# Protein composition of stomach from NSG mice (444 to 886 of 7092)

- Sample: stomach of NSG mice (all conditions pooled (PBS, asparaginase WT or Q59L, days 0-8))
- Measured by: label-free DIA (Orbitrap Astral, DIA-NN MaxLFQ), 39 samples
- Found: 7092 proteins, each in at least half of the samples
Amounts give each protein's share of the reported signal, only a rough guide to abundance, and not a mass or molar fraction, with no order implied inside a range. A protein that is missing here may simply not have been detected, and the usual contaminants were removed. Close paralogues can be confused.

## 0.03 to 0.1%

- Acaa1a
- Acadsb
- Acsl1
- Adh1
- Ak2
- Ak3
- Alad
- Aldh9a1
- Anxa7
- Ap1b1
- Arf6
- Arpc5
- Atp1b1
- Atp5mg
- Atp5mk
- Atp6v1e1
- Capzb
- Casp6
- Cavin2
- Cblif
- Cct3
- Ces1d
- Chchd3
- Cmpk1
- Cndp2
- Col6a5
- Copb1
- Copb2
- Cox6c
- Cpne3
- Cpt2
- Cst3
- Cystm1
- Dad1
- Ddx17
- Ddx5
- Dlst
- Dmkn
- Dsp
- Eef1b
- Eef1d
- Eef1g
- Efhd2
- Ehd1
- Ehd4
- Eif4a2
- Fabp3
- Fbl
- Fbn1
- Fermt2
- Fkbp2
- Flnb
- G6pdx
- Gatd3
- Glod4
- Gnas
- Gpd2
- Grhpr
- Gstm5
- Gstt3
- Hint1
- Hnrnpc
- Hnrnpu
- Hspa4
- Hspb7
- Hyou1
- Iqgap1
- Jup
- Klc4
- Kyat3
- Lamb2
- Lamc1
- Lin7c
- Lmnb1
- Lta4h
- Macroh2a1
- Mcam
- Mmut
- Mtatp8
- Naca
- Nans
- Ndufa7
- Ndufb3
- Ndufb9
- Ndufc2
- Nqo1
- Pa2g4
- Pabpc1
- Papss2
- Pcca
- Pgls
- Pls3
- Pmm2
- Ppl
- Psma4
- Psma6
- Psmb1
- Psmb6
- Rab33b
- Rab5b
- Rab5c
- Rab6a
- Rab7a
- Rap1b
- Rbbp9
- Rnh1
- Rpl24
- Rpl28
- Rpl3
- Rpl8
- Rps23
- Rras
- Sacm1l
- Sars1
- Scp2
- Sec11a
- Sec61b
- Selenbp1
- Serpina1a/Serpina1c
- Serpinb6
- Serpinh1
- Sfxn3
- Slc12a2
- Slc25a12
- Slc4a2
- Slmap
- Smtn
- Snd1
- Sorbs1
- Spcs3
- Ssr1
- Ssr4
- Stard10
- Suclg2
- Surf4
- Synpo2
- Tgfb1i1
- Trim28
- Ube2l3
- Ugp2
- Uqcr10
- Usp5
- Ywhah
- Ywhaq

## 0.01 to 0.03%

- Aars1
- Abca12
- Abhd14b
- Acad8
- Acad9
- Acly
- Aco1
- Acot13
- Acp1
- Acss1
- Adss2
- Ak1
- Akr1c13
- Akr1c14
- Aldh1a7
- Aldh1l1
- Aldh3a2
- Aldh4a1
- Aldh7a1
- Anp32a
- Anxa11
- Ap2a1
- Apoa4
- Apoo
- Apool
- Aprt
- Arcn1
- Arl8b
- Arpc1b
- Arpc3
- Atic
- Atox1
- Atp2b4
- Atp6v1a
- Auh
- B2m
- Bag2
- Basp1
- Bphl
- Bpnt1
- Bsg
- C3
- C4b
- Ca3
- Cab39
- Calu
- Camk2d
- Cand1
- Capns1
- Carhsp1
- Cat
- Cct4
- Cct5
- Cct6a
- Cct7
- Cct8
- Cdipt
- Ces2g
- Cisd1
- Clu
- Coa3
- Col12a1
- Col15a1
- Cope
- Copg1
- Copz1
- Cpt1a
- Crat
- Cstb
- Ctnna1
- Ctnnal1
- Ctnnd1
- Cyp2c65
- Dars1
- Ddx39b
- Ddx3x
- Dguok
- Dnaja2
- Dnajc3
- Dnm2
- Dnpep
- Dpt
- Dpysl3
- Eif1
- Eif2s1
- Eif2s3x
- Eif3a
- Eif3b
- Eif3c
- Eif3i
- Eif3k
- Eif3l
- Eif4b
- Eif4e
- Eif6
- Elavl1
- Eln
- Eml1
- Eml2
- Eno3
- Ephx2
- Eppk1
- Eprs1
- Erlin2
- Ewsr1
- Fbln5
- Fbp2
- Fga
- Fgb
- Fgg
- Fkbp11
- Fkbp4
- Fn1
- Fus
- Gale
- Galk1
- Ganab
- Gdi1
- Glo1
- Glrx
- Glrx3
- Gna11
- Gna13
- Gpd1l
- Gpt
- Gpx3
- H1-1
- Hars1
- Hdgf
- Hint2
- Hm13
- Hmgcs2
- Hnrnpf
- Hnrnph1
- Hnrnpl
- Hp1bp3
- Hprt1
- Hpx
- Hsd17b11
- Hsd17b12
- Hsd17b4
- Hspa2
- Ide
- Idh3g
- Itga1
- Kank2
- Khsrp
- Kng1
- Kpnb1
- Krt7
- Lamb1
- Lap3
- Lars1
- Lgals1
- Lgals4
- Lmnb2
- Lonp1
- Lrrc59
- Maob
- Map4
- Mapre1
- Marcks
- Mbp
- Mccc1
- Mccc2
- Me2
- Mpst
- Msra
- Mtap
- Mtarc2
- Mthfd1
- Mtnd1
- Mvp
- Mydgf
- Myo6
- Napa
- Nars1
- Nccrp1
- Ndufa5
- Ndufab1
- Ndufb4
- Ndufb7
- Nedd4
- Nedd8
- Nherf1
- Nipsnap2
- Nono
- Npepps
- Nptn
- Nsf
- Nucb1
- Nup93
- Oat
- Ola1
- Parva
- Pcbd1
- Pcbp2
- Pdlim5
- Pfkm
- Pfkp
- Phgdh
- Plin4
- Pnp
- Ppa1
- Ppp1r12a
- Ppp1r12b
- Ppp1r12c
- Ppp2cb
- Prkar2a
- Prkcsh
- Psma1
- Psma3
- Psma5
- Psmb2
- Psmb4
- Psmb5
- Psmc2
- Psmc5
- Psme1
- Ptbp1
- Ptgr3
- Ptgs1
- Ptpa
- Pura
- Pzp
- Qdpr
- Rab14
- Rab27b
- Rab2a
- Rad23b
- Rap1a
- Rbm3
- Rnpep
- Rpl10
- Rpl23
- Rpl27
- Rpl30
- Rps11
- Rtl1
- Rtn4
- S100a14
- S100a16
- Sec22b
- Sec31a
- Sec61a1
- Septin11
- Septin7
- Septin9
- Serbp1
- Sfpq
- Sh3bgrl
- Sh3bgrl3
- Slc25a1
- Slc3a2
- Snrnp70
- Snrpd3
- Sntb2
- Snx2
- Sod1
- Spcs1
- Sptbn2
- Srsf1
- Srsf6
- Stt3a
- Sub1
- Sumo2
- Syncrip
- Tardbp
- Tars1
- Tcp1
- Tgfbi
- Timm13
- Tinagl1
- Tm9sf2
- Tmed10
- Tmed2
- Tmed9
- Tmpo
- Tmx2
- Tnc
- Tnks1bp1
- Tomm22
- Tpm4
- Ttr
- Tubb2a
- Twf1
- Txndc5
- Txnl1
- Uggt1
- Ugt1a6
- Ugt1a7
- Uqcrq
- Vapa
- Vps13c
- Vps35
- Vps4b
- Ykt6
- Zdbf2
- Zyx